Metabolites identified in mouse caecum

Female mice received a single intraperitoneal injection of ampicillin, vancomycin or saline and were dissected one or six days later. Ampicillin is a broad-spectrum beta-lactam and vancomycin a glycopeptide active mainly against Gram-positive bacteria. Caecum tissue was homogenized without flushing out the luminal contents, extracted in methanol and analysed by positive-mode LC-MS/MS, and all conditions are pooled here.

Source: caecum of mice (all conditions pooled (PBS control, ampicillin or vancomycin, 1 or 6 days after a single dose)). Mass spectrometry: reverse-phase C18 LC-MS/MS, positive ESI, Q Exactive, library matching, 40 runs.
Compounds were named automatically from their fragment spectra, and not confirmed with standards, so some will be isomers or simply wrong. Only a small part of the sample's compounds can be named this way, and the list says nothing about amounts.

- Glycerophosphocholine — found in 38 of 40 runs
- Glycyl-phenylalanine — found in 33 of 40 runs
- Serylphenylalanine — found in 32 of 40 runs
- Histidine — found in 19 of 40 runs
- 12-Ketolithocholic acid — found in 18 of 40 runs
- Lithocholic acid — found in 15 of 40 runs
- Diferuloylputrescine — found in 13 of 40 runs
- Thr-Phe — found in 13 of 40 runs
- Valylphenylalanine — found in 11 of 40 runs
- Citrulline — found in 7 of 40 runs
- gamma-Glutamylmethionine — found in 7 of 40 runs
- Phosphocholine — found in 5 of 40 runs
- Methionine — found in 4 of 40 runs
- Tryptophan — found in 4 of 40 runs
- Cholic acid — found in 3 of 40 runs
- Lumichrome — found in 3 of 40 runs
- N1-Acetylspermidine — found in 2 of 40 runs
- Sinapic acid — found in 2 of 40 runs
- Tyrosyl-proline — found in 2 of 40 runs

Phenylalanine-containing dipeptides such as Gly-Phe, Ser-Phe, Thr-Phe and Val-Phe recur across many samples, together with the secondary bile acids lithocholic and 12-ketolithocholic acid, which gut bacteria make from host bile acids. Diferuloylputrescine and sinapic acid are plant compounds that most likely come from the chow in the gut contents.